== Uncharacterized oxidoreductase PA3106 (PA3106), Pseudomonas aeruginosa ==

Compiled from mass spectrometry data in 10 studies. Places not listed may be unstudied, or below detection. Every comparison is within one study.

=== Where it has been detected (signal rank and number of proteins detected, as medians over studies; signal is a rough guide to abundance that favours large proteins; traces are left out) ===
- cultured cells (Pseudomonas aeruginosa with Pseudomonas phage phiKZ) — no. 1600 of 3000 (2 studies, 1600 to 1700)
- cultured cells — no. 1700 of 3100 (8 studies, middle half 1500 to 2000)

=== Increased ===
- Pseudomonas aeruginosa cultured in LB medium to early stationary phase | oxaborole-resistant mutant 5 vs wild type | quantified only in Mutant 5 (n=4)
- Pseudomonas aeruginosa cultured in LB medium to early stationary phase | oxaborole-resistant mutant 7 vs wild type | quantified only in Mutant 7 (n=4)
- Pseudomonas aeruginosa cultured in LB medium to early stationary phase | oxaborole-resistant mutant 10 vs wild type | quantified only in Mutant 10 (n=4)
- Pseudomonas aeruginosa cultured in LB medium to early stationary phase | oxaborole-resistant mutant 11 vs wild type | quantified only in Mutant 11 (n=4)